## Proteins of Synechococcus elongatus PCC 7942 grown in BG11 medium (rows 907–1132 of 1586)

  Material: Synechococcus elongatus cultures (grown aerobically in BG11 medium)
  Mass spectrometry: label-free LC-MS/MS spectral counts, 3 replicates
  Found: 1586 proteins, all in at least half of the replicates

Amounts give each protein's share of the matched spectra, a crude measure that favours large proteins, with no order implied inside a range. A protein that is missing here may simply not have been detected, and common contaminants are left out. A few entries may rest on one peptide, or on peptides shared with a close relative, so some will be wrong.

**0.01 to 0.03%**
Gene name	Protein name
acpP	Acyl carrier protein
atpE	ATP synthase subunit c
bioA	Adenosylmethionine-8-amino-7-oxononanoate aminotransferase
ccaA	Carbonic anhydrase
chlB	Light-independent protochlorophyllide reductase subunit B
clpS	ATP-dependent Clp protease adapter protein ClpS
cpmA	Circadian phase modifier
crtB	15-cis-phytoene synthase
cynD	MalK-like protein
cysC	Adenylyl-sulfate kinase
def	Peptide deformylase
fabZ	3-hydroxyacyl-[acyl-carrier-protein] dehydratase FabZ
gatC	Aspartyl/glutamyl-tRNA(Asn/Gln) amidotransferase subunit C
gcvP	Glycine dehydrogenase (decarboxylating)
gcvT	Aminomethyltransferase
gmk	Guanylate kinase
hemA	Glutamyl-tRNA reductase
hemD	Uroporphyrinogen-III synthase
irpA	Iron-regulated protein A
ispD	2-C-methyl-D-erythritol 4-phosphate cytidylyltransferase
mcdB	Maintenance of carboxysome distribution protein B
menG	2-phytyl-1,4-naphtoquinone methyltransferase
minE	Cell division topological specificity factor
murB	UDP-N-acetylenolpyruvoylglucosamine reductase
ORF124	ORF124 protein
parA	ANL32
pheA	Prephenate dehydratase
proB	Glutamate 5-kinase
psaB	Photosystem I P700 chlorophyll a apoprotein A2
psaC	Photosystem I iron-sulfur center
psbW	Photosystem II reaction center Psb28 protein
purS	Phosphoribosylformylglycinamidine synthase subunit PurS
pyrB	Aspartate carbamoyltransferase catalytic subunit
rhdA	Putative thiosulfate sulfurtransferase
rimM	Ribosome maturation factor RimM
rnhA	Ribonuclease H
rph	Ribonuclease PH
rpsU	Small ribosomal subunit protein bS21
rsmA	Ribosomal RNA small subunit methyltransferase A
rsmG	Ribosomal RNA small subunit methyltransferase G
sasA	Adaptive-response sensory kinase SasA
SEA0044	Uncharacterized protein
SEA0045	Prepilin-type N-terminal cleavage/methylation domain-containing protein
SEB0016	Bacterial translation initiation factor 1 (BIF-1)
SED0024	Uncharacterized protein SED0024
sigA2	RNA polymerase sigma factor SigA2
Synpcc7942_0044	FAD dependent oxidoreductase
Synpcc7942_0047	TPR repeat
Synpcc7942_0057	Putative C-3 methyl transferase
Synpcc7942_0078	YjbQ family protein
Synpcc7942_0081	RNA-binding S4
Synpcc7942_0082	ATPase
Synpcc7942_0100	Uncharacterized protein
Synpcc7942_0102	Putative restriction endonuclease domain-containing protein
Synpcc7942_0116	Fructokinase
Synpcc7942_0124	Thiol methyltransferase 1-like
Synpcc7942_0130	Uncharacterized protein
Synpcc7942_0153	DUF3134 domain-containing protein
Synpcc7942_0162	Uncharacterized protein
Synpcc7942_0178	ATPase
Synpcc7942_0196	Beta-carotene 15,15'-dioxygenase
Synpcc7942_0209	Nucleoside triphosphate pyrophosphatase
Synpcc7942_0216	Putative zinc-binding oxidoreductase
Synpcc7942_0234	AB hydrolase-1 domain-containing protein
Synpcc7942_0249	ATPase
Synpcc7942_0268	MEKHLA domain-containing protein
Synpcc7942_0317	Uncharacterized protein
Synpcc7942_0320	UDP-galactose 4-epimerase
Synpcc7942_0329	Methyltransferase domain-containing protein
Synpcc7942_0341	Plastid lipid-associated protein/fibrillin conserved domain-containing protein
Synpcc7942_0376	Putative zinc protease protein
Synpcc7942_0387	tRNA threonylcarbamoyladenosine biosynthesis protein TsaE
Synpcc7942_0406	DUF4168 domain-containing protein
Synpcc7942_0416	Uncharacterized protein
Synpcc7942_0423	Glycogen debranching protein
Synpcc7942_0458	Carboxylesterase
Synpcc7942_0462	DUF924 domain-containing protein
Synpcc7942_0487	Signal peptidase I
Synpcc7942_0503	ABM domain-containing protein
Synpcc7942_0519	Uncharacterized protein
Synpcc7942_0548	Uncharacterized protein
Synpcc7942_0556	Two component transcriptional regulator, winged helix family
Synpcc7942_0562	DUF3531 domain-containing protein
Synpcc7942_0572	VOC domain-containing protein
Synpcc7942_0573	Uncharacterized protein
Synpcc7942_0580	Peptidoglycan glycosyltransferase
Synpcc7942_0581	Uncharacterized protein
Synpcc7942_0585	PDZ/DHR/GLGF
Synpcc7942_0595	DUF2808 domain-containing protein
Synpcc7942_0599	Putative transcriptional regulator, TetR family
Synpcc7942_0615	Rhodanese-like
Synpcc7942_0662	FecR protein domain-containing protein
Synpcc7942_0687	DUF3352 domain-containing protein
Synpcc7942_0698	Probable ferredoxin
Synpcc7942_0708	ABC1 atypical kinase-like domain-containing protein
Synpcc7942_0709	VOC domain-containing protein
Synpcc7942_0710	DUF3318 domain-containing protein
Synpcc7942_0723	Uncharacterized protein
Synpcc7942_0776	Farnesyl-diphosphate synthase
Synpcc7942_0780	Serine/threonine protein kinase
Synpcc7942_0787	Putative purple acid phosphatase
Synpcc7942_0821	Periplasmic oligopeptide-binding
Synpcc7942_0827	Cobalamin synthesis protein cobW-like
Synpcc7942_0828	DUF2237 domain-containing protein
Synpcc7942_0860	CheW protein
Synpcc7942_0867	Uncharacterized protein
Synpcc7942_0874	DEAD/DEAH box helicase-like
Synpcc7942_0891	DUF1830 domain-containing protein
Synpcc7942_0895	Pyridine nucleotide-disulphide oxidoreductase dimerisation domain-containing protein
Synpcc7942_0899	DUF6816 domain-containing protein
Synpcc7942_0910	TPR repeat
Synpcc7942_0946	UDP-galactopyranose mutase
Synpcc7942_0947	ATPase
Synpcc7942_0953	EVE domain-containing protein
Synpcc7942_0954	Glycine cleavage T-protein-like
Synpcc7942_0966	DNA-binding domain-containing protein
Synpcc7942_0976	CBS
Synpcc7942_0986	Probable glycosyltransferase
Synpcc7942_0988	DUF2488 family protein
Synpcc7942_1010	Ribosomal large subunit pseudouridine synthase B
Synpcc7942_1026	Fibronectin binding protein-like
Synpcc7942_1033	DUF403 domain-containing protein
Synpcc7942_1056	Transcriptional regulator, XRE family
Synpcc7942_1078	Uncharacterized protein
Synpcc7942_1090	TPM domain-containing protein
Synpcc7942_1094	Putative transcriptional activator, TenA family
Synpcc7942_1103	Glucosamine-6-phosphate deaminase
Synpcc7942_1114	Ribosome biogenesis GTPase A
Synpcc7942_1118	Dihydrolipoamide dehydrogenase
Synpcc7942_1141	Mo-dependent nitrogenase C-terminal domain-containing protein
Synpcc7942_1144	LPS export ABC transporter periplasmic protein LptC
Synpcc7942_1156	PD-(D/E)XK endonuclease-like domain-containing protein
Synpcc7942_1229	Precorrin-4 C11-methyltransferase
Synpcc7942_1250	Photosystem I reaction center subunit III
Synpcc7942_1254	Cyclic nucleotide-binding domain (CNMP-BD) protein
Synpcc7942_1255	L-cysteine/cystine lyase
Synpcc7942_1275	DUF389 domain-containing protein
Synpcc7942_1296	Fe2OG dioxygenase domain-containing protein
Synpcc7942_1302	Universal stress protein
Synpcc7942_1305	ATPase
Synpcc7942_1324	DEAD/DEAH box helicase-like
Synpcc7942_1345	NADH dehydrogenase subunit 6
Synpcc7942_1356	Response regulator receiver domain protein (CheY-like)
Synpcc7942_1359	Coenzyme F420 hydrogenase
Synpcc7942_1391	Mg chelatase-related protein
Synpcc7942_1404	Two component transcriptional regulator, winged helix family
Synpcc7942_1429	ORF 3
Synpcc7942_1437	Uncharacterized protein
Synpcc7942_1446	Uncharacterized protein
Synpcc7942_1514	Pseudouridine synthase
Synpcc7942_1526	RING-type E3 ubiquitin transferase
Synpcc7942_1559	Acyltransferase
Synpcc7942_1594	Long-chain acyl-[acyl-carrier-protein] reductase
Synpcc7942_1613	DUF2808 domain-containing protein
Synpcc7942_1626	Uncharacterized protein
Synpcc7942_1646	Uncharacterized protein
Synpcc7942_1649	Rubrerythrin
Synpcc7942_1664	Uncharacterized protein
Synpcc7942_1674	Uncharacterized protein
Synpcc7942_1692	Mrr restriction system protein
Synpcc7942_1695	Curli production assembly/transport component CsgG
Synpcc7942_1716	Diguanylate cyclase/phosphodiesterase with PAS/PAC sensor(S)
Synpcc7942_1734	Ferredoxin-thioredoxin reductase, catalytic chain
Synpcc7942_1751	DUF2997 domain-containing protein
Synpcc7942_1761	Outer membrane efflux protein
Synpcc7942_1763	Inositol monophosphate family protein
Synpcc7942_1779	DNA repair protein RecN
Synpcc7942_1783	UPF0182 protein Synpcc7942_1783
Synpcc7942_1787	SUF system FeS assembly protein
Synpcc7942_1801	AB hydrolase-1 domain-containing protein
Synpcc7942_1817	Response regulator receiver domain protein (CheY-like)
Synpcc7942_1849	RNA polymerase sigma factor
Synpcc7942_1873	Two component transcriptional regulator, winged helix family
Synpcc7942_1895	Prolyl 4-hydroxylase alpha subunit Fe(2+) 2OG dioxygenase domain-containing protein
Synpcc7942_1905	Cyclic nucleotide-binding domain (CNMP-BD) protein
Synpcc7942_1906	Peptidylprolyl isomerase
Synpcc7942_1914	Uncharacterized protein
Synpcc7942_1923	Sigma-24 (FecI-like)
Synpcc7942_1926	Hfq-related domain-containing protein
Synpcc7942_1949	Thylakoid-associated protein
Synpcc7942_1957	Cyclic nucleotide-binding domain (CNMP-BD) protein
Synpcc7942_1963	LD-carboxypeptidase
Synpcc7942_1996	Uncharacterized protein
Synpcc7942_2002	Uncharacterized protein
Synpcc7942_2003	CHRD domain-containing protein
Synpcc7942_2004	Sigma-24 (FecI-like)
Synpcc7942_2025	Probable glycosyltransferase
Synpcc7942_2035	Rieske domain-containing protein
Synpcc7942_2060	Pyridoxal phosphate homeostasis protein
Synpcc7942_2094	Beta-Ig-H3/fasciclin
Synpcc7942_2115	N-acetyltransferase domain-containing protein
Synpcc7942_2131	Probable soluble lytic transglycosylase
Synpcc7942_2187	Uncharacterized protein
Synpcc7942_2196	FecR protein domain-containing protein
Synpcc7942_2264	Transcriptional regulator, LuxR family
Synpcc7942_2266	Periplasmic polyamine-binding protein of ABC transporter
Synpcc7942_2278	WYL domain-containing protein
Synpcc7942_2296	L-glutamine synthetase
Synpcc7942_2302	Resolvase
Synpcc7942_2323	Glutaredoxin, GrxC
Synpcc7942_2350	Translation factor SUA5
Synpcc7942_2372	DUF1611 domain-containing protein
Synpcc7942_2385	Dihydroorotate dehydrogenase catalytic domain-containing protein
Synpcc7942_2402	Agmatine deiminase
Synpcc7942_2414	Methyltransferase domain-containing protein
Synpcc7942_2417	Transcriptional regulator, ABC transporter
Synpcc7942_2428	Biopolymer transport ExbD like protein
Synpcc7942_2429	Biopolymer transport ExbB like protein
Synpcc7942_2509	HAD-superfamily IA hydrolase, REG-2-like
Synpcc7942_2516	Uncharacterized protein
Synpcc7942_2528	LRAT domain-containing protein
Synpcc7942_2532	AB hydrolase-1 domain-containing protein
Synpcc7942_2540	Blue-copper-protein-like protein
Synpcc7942_2558	Cysteine desulfurase NifS
Synpcc7942_2572	DUF1825 domain-containing protein
Synpcc7942_2578	DUF3110 domain-containing protein
Synpcc7942_2584	Probable short chain dehydrogenase
Synpcc7942_B2656	ANL02
tgt	Queuine tRNA-ribosyltransferase
trmD	tRNA (guanine-N(1)-)-methyltransferase
trmFO	Methylenetetrahydrofolate--tRNA-(uracil-5-)-methyltransferase TrmFO
trmJ	tRNA (cytidine/uridine-2'-O-)-methyltransferase TrmJ
trpA	Tryptophan synthase alpha chain
truB	tRNA pseudouridine synthase B
ycf3	Photosystem I assembly protein Ycf3
ycf4	Photosystem I assembly protein Ycf4